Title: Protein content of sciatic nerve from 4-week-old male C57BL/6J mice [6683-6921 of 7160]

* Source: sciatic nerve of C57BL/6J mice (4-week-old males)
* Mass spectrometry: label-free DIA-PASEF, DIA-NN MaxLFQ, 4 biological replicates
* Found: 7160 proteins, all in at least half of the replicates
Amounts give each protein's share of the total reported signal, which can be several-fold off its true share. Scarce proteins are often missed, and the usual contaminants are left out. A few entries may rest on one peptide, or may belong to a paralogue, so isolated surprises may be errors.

rank,gene name,protein id,name,abundance (ppm),seen in
6683,Mmp25,Q3U435,Matrix metalloproteinase-25,2.7,4/4
6684,Atf7,Q8R0S1,Cyclic AMP-dependent transcription factor ATF-7,2.6,4/4
6685,Hsd3b7,Q9EQC1,3 beta-hydroxysteroid dehydrogenase type 7,2.6,3/4
6686,Ntng1,Q8R4G0,Netrin-G1,2.6,4/4
6687,Arhgef28,P97433,Rho guanine nucleotide exchange factor 28,2.6,4/4
6688,Ift81,O35594,Intraflagellar transport protein 81 homolog,2.6,4/4
6689,Pex1,Q5BL07,Peroxisomal ATPase PEX1,2.6,4/4
6690,Ormdl1,Q921I0,ORM1-like protein 1,2.6,4/4
6691,Npnt,Q91V88,Nephronectin,2.6,4/4
6692,Slc39a11,Q8BWY7,Zinc transporter ZIP11,2.6,4/4
6693,Snx29,Q9D3S3,Sorting nexin-29,2.6,4/4
6694,Rbfox2,Q8BP71,RNA binding protein fox-1 homolog 2,2.6,4/4
6695,Chil3,O35744,Chitinase-like protein 3,2.6,3/4
6696,Nek4,Q9Z1J2,Serine/threonine-protein kinase Nek4,2.6,4/4
6697,Kdm5a,Q3UXZ9,Lysine-specific demethylase 5A,2.6,4/4
6698,Dnajc30,P59041,"DnaJ homolog subfamily C member 30, mitochondrial",2.6,4/4
6699,Tceal5,Q8CCT4,Transcription elongation factor A protein-like 5,2.6,3/4
6700,St3gal6,Q8VIB3,"Type 2 lactosamine alpha-2,3-sialyltransferase",2.6,4/4
6701,Mcm4,P49717,DNA replication licensing factor MCM4,2.6,4/4
6702,Mbd1,Q9Z2E2,Methyl-CpG-binding domain protein 1,2.6,4/4
6703,Rnf146,Q9CZW6,E3 ubiquitin-protein ligase RNF146,2.6,3/4
6704,Plekhh3,Q8VCE9,Pleckstrin homology domain-containing family H member 3,2.6,4/4
6705,Ctdsp2,Q8BX07,Carboxy-terminal domain RNA polymerase II polypeptide A small phosphatase 2,2.6,3/4
6706,Sphkap,Q6NSW3,A-kinase anchor protein SPHKAP,2.6,4/4
6707,Foxp1,P58462,Forkhead box protein P1,2.6,2/4
6708,Polr3c,Q9D483,DNA-directed RNA polymerase III subunit RPC3,2.6,4/4
6709,Ttc3,O88196,E3 ubiquitin-protein ligase TTC3,2.6,4/4
6710,Ifit2,Q64112,Interferon-induced protein with tetratricopeptide repeats 2,2.6,4/4
6711,Tasor,Q69ZR9,Protein TASOR,2.6,4/4
6712,Tmem126b,Q9D1R1,"Complex I assembly factor TMEM126B, mitochondrial",2.6,3/4
6713,Tpd52l1,O54818,Tumor protein D53,2.6,4/4
6714,Clk3,O35492,Dual specificity protein kinase CLK3,2.6,3/4
6715,Znf148,Q61624,Zinc finger protein 148,2.6,4/4
6716,Med11,Q9D8C6,Mediator of RNA polymerase II transcription subunit 11,2.6,2/4
6717,Plxnc1,Q9QZC2,Plexin-C1,2.6,4/4
6718,Med23,Q80YQ2,Mediator of RNA polymerase II transcription subunit 23,2.6,4/4
6719,Lats1,Q8BYR2,Serine/threonine-protein kinase LATS1,2.6,4/4
6720,Rbm12b1/Rbm12b2,Q80YR9,RNA-binding protein 12B-A,2.5,3/4
6721,Sema3c,Q62181,Semaphorin-3C,2.5,4/4
6722,Znf598,Q80YR4,E3 ubiquitin-protein ligase ZNF598,2.5,4/4
6723,Nt5dc1,Q8C5P5,5'-nucleotidase domain-containing protein 1,2.5,4/4
6724,Larp6,Q8BN59,La-related protein 6,2.5,4/4
6725,Stxbp4,Q9WV89,Syntaxin-binding protein 4,2.5,4/4
6726,Psen2,Q61144,Presenilin-2,2.5,3/4
6727,Tmod4,Q9JLH8,Tropomodulin-4,2.5,2/4
6728,Ca8,P28651,Carbonic anhydrase-related protein,2.5,4/4
6729,Aars2,Q14CH7,"Alanine--tRNA ligase, mitochondrial",2.5,4/4
6730,Mcl1,P97287,Induced myeloid leukemia cell differentiation protein Mcl-1 homolog,2.5,4/4
6731,Smyd3,Q9CWR2,Histone-lysine N-methyltransferase SMYD3,2.5,3/4
6732,Mid2,Q9QUS6,Probable E3 ubiquitin-protein ligase MID2,2.5,4/4
6733,Mitd1,Q8VDV8,MIT domain-containing protein 1,2.5,4/4
6734,R3hdm2,Q80TM6,R3H domain-containing protein 2,2.5,4/4
6735,Haus7,Q8BKT8,HAUS augmin-like complex subunit 7,2.5,4/4
6736,Mrpl10,Q3TBW2,Large ribosomal subunit protein uL10m,2.5,4/4
6737,Chchd1,Q9CQA6,Small ribosomal subunit protein mS37,2.5,4/4
6738,Mst1,P26928,Hepatocyte growth factor-like protein,2.5,3/4
6739,Ep400,Q8CHI8,E1A-binding protein p400,2.5,4/4
6740,Tpst1,O70281,Protein-tyrosine sulfotransferase 1,2.5,4/4
6741,Mon1a,Q6PDG8,Vacuolar fusion protein MON1 homolog A,2.5,4/4
6742,Pnisr,A2AJT4,Arginine/serine-rich protein PNISR,2.5,4/4
6743,Nol6,Q8R5K4,Nucleolar protein 6,2.5,4/4
6744,Thap11,Q9JJD0,THAP domain-containing protein 11,2.5,3/4
6745,Mrfap1,Q9CQL7,MORF4 family-associated protein 1,2.5,4/4
6746,Znf536,Q8K083,Zinc finger protein 536,2.5,4/4
6747,Eif2ak3,Q9Z2B5,Eukaryotic translation initiation factor 2-alpha kinase 3,2.5,4/4
6748,Ahsp,Q9CY02,Alpha-hemoglobin-stabilizing protein,2.5,2/4
6749,Slc4a3,P16283,Anion exchange protein 3,2.5,4/4
6750,Rflnb,Q5SVD0,Refilin-B,2.5,3/4
6751,Cbx4,O55187,E3 SUMO-protein ligase CBX4,2.4,4/4
6752,Iftap,Q9CQI4,Intraflagellar transport-associated protein,2.4,4/4
6753,Mrtfa,Q8K4J6,Myocardin-related transcription factor A,2.4,4/4
6754,Hps6,Q8BLY7,BLOC-2 complex member HPS6,2.4,4/4
6755,Flrt1,Q6RKD8,Leucine-rich repeat transmembrane protein FLRT1,2.4,2/4
6756,Akr1c13,Q8VC28,Aldo-keto reductase family 1 member C13,2.4,4/4
6757,Sesn3,Q9CYP7,Sestrin-3,2.4,4/4
6758,Ahi1,Q8K3E5,Jouberin,2.4,4/4
6759,Jmjd8,Q3TA59,JmjC domain-containing protein 8,2.4,3/4
6760,Vps37b,Q8R0J7,Vacuolar protein sorting-associated protein 37B,2.4,4/4
6761,Acp5,Q05117,Tartrate-resistant acid phosphatase type 5,2.4,4/4
6762,Ddx27,Q921N6,Probable ATP-dependent RNA helicase DDX27,2.4,4/4
6763,Adgrl1,Q80TR1,Adhesion G protein-coupled receptor L1,2.4,3/4
6764,Lrrc41,Q8K1C9,Leucine-rich repeat-containing protein 41,2.4,4/4
6765,Trim46,Q7TNM2,Tripartite motif-containing protein 46,2.4,3/4
6766,Kptn,Q8VCX6,KICSTOR complex protein kaptin,2.4,4/4
6767,Fam216a,Q9DB54,Protein FAM216A,2.4,2/4
6768,Srcin1,Q9QWI6,SRC kinase signaling inhibitor 1,2.4,3/4
6769,Kdm1b,Q8CIG3,Lysine-specific histone demethylase 1B,2.4,4/4
6770,Cep135,Q6P5D4,Centrosomal protein of 135 kDa,2.4,4/4
6771,Mars2,Q499X9,"Methionine--tRNA ligase, mitochondrial",2.3,4/4
6772,Prkd2,Q8BZ03,Serine/threonine-protein kinase D2,2.3,4/4
6773,Nmnat1,Q9EPA7,Nicotinamide/nicotinic acid mononucleotide adenylyltransferase 1,2.3,3/4
6774,Tango6,Q8C3S2,Transport and Golgi organization protein 6 homolog,2.3,4/4
6775,Timm10,P62073,Mitochondrial import inner membrane translocase subunit Tim10,2.3,3/4
6776,Otub2,Q9CQX0,Ubiquitin thioesterase OTUB2,2.3,3/4
6777,Rbm33,Q9CXK9,RNA-binding protein 33,2.3,4/4
6778,Shf,Q8CG80,SH2 domain-containing adapter protein F,2.3,4/4
6779,Dxo,O70348,Decapping and exoribonuclease protein,2.3,4/4
6780,Smox,Q99K82,Spermine oxidase,2.3,4/4
6781,Pcdhga4,Q91XY4,Protocadherin gamma-A4,2.3,3/4
6782,Brd7,O88665,Bromodomain-containing protein 7,2.3,3/4
6783,Cntn3,Q07409,Contactin-3,2.3,3/4
6784,Eng,Q63961,Endoglin,2.3,4/4
6785,Igf1r,Q60751,Insulin-like growth factor 1 receptor,2.3,4/4
6786,Sdhaf1,Q3U276,"Succinate dehydrogenase assembly factor 1, mitochondrial",2.3,4/4
6787,Sh3bgr,Q9WUZ7,SH3 domain-binding glutamic acid-rich protein,2.3,4/4
6788,Aar2,Q9D2V5,Protein AAR2 homolog,2.3,4/4
6789,Tefm,Q5SSK3,"Transcription elongation factor, mitochondrial",2.3,4/4
6790,Ppp4r3b,Q922R5,Serine/threonine-protein phosphatase 4 regulatory subunit 3B,2.3,4/4
6791,Yeats2,Q3TUF7,YEATS domain-containing protein 2,2.3,4/4
6792,Rtf2,Q99K95,Replication termination factor 2,2.3,4/4
6793,Ttc39a,A2ACP1,Tetratricopeptide repeat protein 39A,2.3,4/4
6794,Slc25a32,Q8BMG8,Solute carrier family 25 member 32,2.3,4/4
6795,Smpdl3a,P70158,Cyclic GMP-AMP phosphodiesterase SMPDL3A,2.3,4/4
6796,Lage3,Q9CR70,EKC/KEOPS complex subunit Lage3,2.3,4/4
6797,Fcgr1,P26151,High affinity immunoglobulin gamma Fc receptor I,2.3,4/4
6798,Ppp1r37,Q8BKR5,Protein phosphatase 1 regulatory subunit 37,2.3,4/4
6799,Psmb9,Psmb9,,2.3,3/4
6800,Rex1bd,Q9CYZ6,Required for excision 1-B domain-containing protein,2.2,4/4
6801,Nptxr,Q99J85,Neuronal pentraxin receptor,2.2,4/4
6802,Hira,Q61666,Protein HIRA,2.2,4/4
6803,Ino80c,Q8BHA0,INO80 complex subunit C,2.2,4/4
6804,Dcun1d3,Q8K0V2,DCN1-like protein 3,2.2,4/4
6805,Marveld1,Q7TQJ1,MARVEL domain-containing protein 1,2.2,2/4
6806,Ubr5,Q80TP3,E3 ubiquitin-protein ligase UBR5,2.2,4/4
6807,Dnmbp,Q6TXD4,Dynamin-binding protein,2.2,4/4
6808,Sdsl,Q8R238,Serine dehydratase-like,2.2,4/4
6809,Rin2,Q9D684,Ras and Rab interactor 2,2.2,3/4
6810,Gria4,Q9Z2W8,Glutamate receptor 4,2.2,3/4
6811,Virma,A2AIV2,Protein virilizer homolog,2.2,4/4
6812,Ripk3,Q9QZL0,Receptor-interacting serine/threonine-protein kinase 3,2.2,3/4
6813,Smap,Q9R0P4,Small acidic protein,2.2,4/4
6814,Spry4,Q9WTP2,Protein sprouty homolog 4,2.1,3/4
6815,Bach1,P97302,Transcription regulator protein BACH1,2.1,4/4
6816,Wdr70,Q3TWF6,WD repeat-containing protein 70,2.1,4/4
6817,Rassf5,Q5EBH1,Ras association domain-containing protein 5,2.1,4/4
6818,Tnni1,Q9WUZ5,"Troponin I, slow skeletal muscle",2.1,2/4
6819,Myo1f,P70248,Unconventional myosin-If,2.1,4/4
6820,Tyw1,Q8BJM7,S-adenosyl-L-methionine-dependent tRNA 4-demethylwyosine synthase TYW1,2.1,4/4
6821,Extl2,Q9ES89,Exostosin-like 2,2.1,4/4
6822,Polr2d,Q9D7M8,DNA-directed RNA polymerase II subunit RPB4,2.1,3/4
6823,Retnla,Q9EP95,Resistin-like alpha,2.1,4/4
6824,Sned1,Q70E20,"Sushi, nidogen and EGF-like domain-containing protein 1",2.1,4/4
6825,Ccnd1,P25322,G1/S-specific cyclin-D1,2.1,4/4
6826,Zfand1,Q8BFR6,AN1-type zinc finger protein 1,2.1,3/4
6827,Cdc27,A2A6Q5,Cell division cycle protein 27 homolog,2.1,4/4
6828,Dhx32,Q8BZS9,Putative pre-mRNA-splicing factor ATP-dependent RNA helicase DHX32,2.1,4/4
6829,Med25,Q8VCB2,Mediator of RNA polymerase II transcription subunit 25,2.1,4/4
6830,Nfx1,B1AY10,Transcriptional repressor NF-X1,2.1,4/4
6831,Mrpl20,Q9CQL4,Large ribosomal subunit protein bL20m,2.1,4/4
6832,Ints6,Q6PCM2,Integrator complex subunit 6,2.1,4/4
6833,Gnl3,Q8CI11,Guanine nucleotide-binding protein-like 3,2.1,4/4
6834,Emilin3,P59900,EMILIN-3,2.1,3/4
6835,Rel,P15307,Proto-oncogene c-Rel,2.1,4/4
6836,Rpap1,Q80TE0,RNA polymerase II-associated protein 1,2.1,4/4
6837,Garem1,Q3UFT3,GRB2-associated and regulator of MAPK protein,2.1,4/4
6838,Sp2,Q9D2H6,Transcription factor Sp2,2.1,4/4
6839,Lrrn4cl,Q3TYX2,LRRN4 C-terminal-like protein,2.1,3/4
6840,Fhip1b,Q3U2I3,FHF complex subunit HOOK-interacting protein 1B,2.1,4/4
6841,Nme4,Q9WV84,"Nucleoside diphosphate kinase, mitochondrial",2.1,3/4
6842,Tpbgl,Q8C013,Trophoblast glycoprotein-like,2.1,4/4
6843,Tesk1,O70146,Dual specificity testis-specific protein kinase 1,2.1,4/4
6844,Med1,Q925J9,Mediator of RNA polymerase II transcription subunit 1,2.1,4/4
6845,Suco,Q8C341,SUN domain-containing ossification factor,2.1,4/4
6846,Neu3,Q9JMH7,Sialidase-3,2.1,4/4
6847,Epg5,Q80TA9,Ectopic P granules protein 5 homolog,2.1,4/4
6848,Tmem9b,Q9JJR8,Transmembrane protein 9B,2.1,4/4
6849,Mstn,O08689,Growth/differentiation factor 8,2,2/4
6850,Fcer1g,P20491,High affinity immunoglobulin epsilon receptor subunit gamma,2,4/4
6851,Dtnbp1,Q91WZ8,Dysbindin,2,4/4
6852,Smarcd3,Q6P9Z1,SWI/SNF-related matrix-associated actin-dependent regulator of chromatin subfamily D member 3,2,4/4
6853,Npdc1,Q64322,Neural proliferation differentiation and control protein 1,2,3/4
6854,Lipt1,Q8VCM4,"Lipoyl amidotransferase LIPT1, mitochondrial",2,4/4
6855,Tnfaip8l1,Q8K288,Tumor necrosis factor alpha-induced protein 8-like protein 1,2,4/4
6856,Fkbpl,O35450,FK506-binding protein-like,2,3/4
6857,Pou2f1,P25425,"POU domain, class 2, transcription factor 1",2,4/4
6858,Leprot,O89013,Leptin receptor gene-related protein,2,3/4
6859,Tgs1,Q923W1,Trimethylguanosine synthase,2,3/4
6860,Smc6,Q924W5,Structural maintenance of chromosomes protein 6,2,3/4
6861,Serpinb5,P70124,Serpin B5,2,3/4
6862,Bcl2,P10417,Apoptosis regulator Bcl-2,2,3/4
6863,Glrx2,Q923X4,"Glutaredoxin-2, mitochondrial",2,4/4
6864,Aasdhppt,Q9CQF6,L-aminoadipate-semialdehyde dehydrogenase-phosphopantetheinyl transferase,2,4/4
6865,Slc36a1,Q8K4D3,Proton-coupled amino acid transporter 1,2,4/4
6866,Lrrc58,Q3UGP9,Leucine-rich repeat-containing protein 58,2,4/4
6867,Atf1,P81269,Cyclic AMP-dependent transcription factor ATF-1,2,4/4
6868,Adprm,Q99KS6,Manganese-dependent ADP-ribose/CDP-alcohol diphosphatase,2,3/4
6869,Fblim1,Q71FD7,Filamin-binding LIM protein 1,2,4/4
6870,Ptpn2,Q06180,Tyrosine-protein phosphatase non-receptor type 2,2,4/4
6871,Senp3,Q9EP97,Sentrin-specific protease 3,2,4/4
6872,Eln,P54320,Elastin,2,3/4
6873,Leng8,Q8CBY3,Leukocyte receptor cluster member 8 homolog,2,4/4
6874,Tpst2,O88856,Protein-tyrosine sulfotransferase 2,2,4/4
6875,Mtg1,Q8R2R6,Mitochondrial ribosome-associated GTPase 1,2,3/4
6876,Rbks,Q8R1Q9,Ribokinase,1.9,4/4
6877,Dtx2,Q8R3P2,Probable E3 ubiquitin-protein ligase DTX2,1.9,3/4
6878,Iqsec3,Q3TES0,IQ motif and SEC7 domain-containing protein 3,1.9,4/4
6879,Myom3,A2ABU4,Myomesin-3,1.9,2/4
6880,Stard3,Q61542,StAR-related lipid transfer protein 3,1.9,4/4
6881,Plekhm2,Q80TQ5,Pleckstrin homology domain-containing family M member 2,1.9,4/4
6882,Ighmbp2,P40694,DNA-binding protein SMUBP-2,1.9,4/4
6883,Ints5,Q8CHT3,Integrator complex subunit 5,1.9,4/4
6884,Stac2,Q8R1B0,SH3 and cysteine-rich domain-containing protein 2,1.9,2/4
6885,Lyst,P97412,Lysosomal-trafficking regulator,1.9,4/4
6886,Sumo3,Q9Z172,Small ubiquitin-related modifier 3,1.9,4/4
6887,Mmtag2,Q99LX5,Multiple myeloma tumor-associated protein 2 homolog,1.9,4/4
6888,Scaf4/Scaf8,Q7TSH6,SR-related and CTD-associated factor 4,1.9,4/4
6889,Mef2d,Q63943,Myocyte-specific enhancer factor 2D,1.9,4/4
6890,Arnt,P53762,Aryl hydrocarbon receptor nuclear translocator,1.9,4/4
6891,Fam210a,Q8BGY7,Protein FAM210A,1.9,3/4
6892,Sgsm3,Q8VCZ6,Small G protein signaling modulator 3,1.9,4/4
6893,Znf511,Q6P0X2,Zinc finger protein 511,1.9,4/4
6894,Filip1l,Q6P6L0,Filamin A-interacting protein 1-like,1.9,4/4
6895,Ube2s,Q921J4,Ubiquitin-conjugating enzyme E2 S,1.9,4/4
6896,Jak2,Q62120,Tyrosine-protein kinase JAK2,1.9,4/4
6897,Peli2,Q8BST6,E3 ubiquitin-protein ligase pellino homolog 2,1.9,4/4
6898,Tmem132e,Q6IEE6,Transmembrane protein 132E,1.8,4/4
6899,Sp1,O89090,Transcription factor Sp1,1.8,4/4
6900,Pdcd2l,Q8C5N5,Programmed cell death protein 2-like,1.8,3/4
6901,Frmd6,Q8C0V9,FERM domain-containing protein 6,1.8,4/4
6902,Banp,Q8VBU8,Protein BANP,1.8,4/4
6903,Ncf4,P97369,Neutrophil cytosol factor 4,1.8,2/4
6904,Trpm7,Q923J1,Transient receptor potential cation channel subfamily M member 7,1.8,3/4
6905,Rnaseh2a,Q9CWY8,Ribonuclease H2 subunit A,1.8,4/4
6906,Grtp1,Q9D3N8,Growth hormone-regulated TBC protein 1,1.8,3/4
6907,Gprasp2,Q8BUY8,G-protein coupled receptor-associated sorting protein 2,1.8,4/4
6908,Jpt1,P97825,Jupiter microtubule associated homolog 1,1.8,4/4
6909,Pja1,O55176,E3 ubiquitin-protein ligase Praja-1,1.8,4/4
6910,Med22,Q62276,Mediator of RNA polymerase II transcription subunit 22,1.8,4/4
6911,Wac,Q924H7,WW domain-containing adapter protein with coiled-coil,1.8,2/4
6912,Lcn2,P11672,Neutrophil gelatinase-associated lipocalin,1.8,4/4
6913,Tapbpl,Q8VD31,Tapasin-related protein,1.8,3/4
6914,Nagpa,Q8BJ48,N-acetylglucosamine-1-phosphodiester alpha-N-acetylglucosaminidase,1.8,3/4
6915,Alg13,Q9D8C3,UDP-N-acetylglucosamine transferase subunit ALG13,1.8,4/4
6916,Mcm3ap,Q9WUU9,Germinal-center associated nuclear protein,1.8,4/4
6917,Mtatp8,P03930,ATP synthase F(0) complex subunit 8,1.8,2/4
6918,Scai,Q8C8N2,Protein SCAI,1.8,3/4
6919,Ptprn,Q60673,Receptor-type tyrosine-protein phosphatase-like N,1.8,4/4
6920,Rab27b,Q99P58,Ras-related protein Rab-27B,1.7,3/4
6921,Tprkb,Q8QZZ7,EKC/KEOPS complex subunit Tprkb,1.7,4/4